Title: Tcf20 (Transcription factor 20) in Rattus norvegicus

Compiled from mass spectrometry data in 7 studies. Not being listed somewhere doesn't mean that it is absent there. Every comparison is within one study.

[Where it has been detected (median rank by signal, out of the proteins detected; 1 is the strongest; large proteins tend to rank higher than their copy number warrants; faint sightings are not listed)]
* heart primordium; no. 1700 of 7200 (1 study)
* NR8383 cells; no. 1800 of 6000 (1 study)
* primitive heart tube; no. 3100 of 7100 (1 study)
* cortical neurons; no. 3200 of 4700 (1 study)
* INS-1 cells; no. 3500 of 5000 (1 study)

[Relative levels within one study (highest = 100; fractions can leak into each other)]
* fractions of INS-1E cells: nucleus 100, membranes 20, cytoplasm 14, whole 10

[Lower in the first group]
* 7-day myotubes vs undifferentiated myoblasts [membrane-enriched fraction of rat L6 myoblast cell line differentiated into myotubes]: 1.6× (n=3)

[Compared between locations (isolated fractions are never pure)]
* nucleus vs total lysate [Rattus norvegicus INS-1E cells]: 9.4× higher (n=3)

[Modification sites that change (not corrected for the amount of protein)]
* S616 phosphorylation (D3ZG21): hyperosmotic stress vs untreated [differentiated rat L6 myotubes]: 2.2× lower (n=3)
* S673 phosphorylation (D3ZG21): hyperosmotic stress vs untreated [differentiated rat L6 myotubes]: 2.5× lower (n=3)
* S998 phosphorylation (D3ZG21): hyperosmotic stress vs untreated [differentiated rat L6 myotubes]: 1.8× higher (n=3)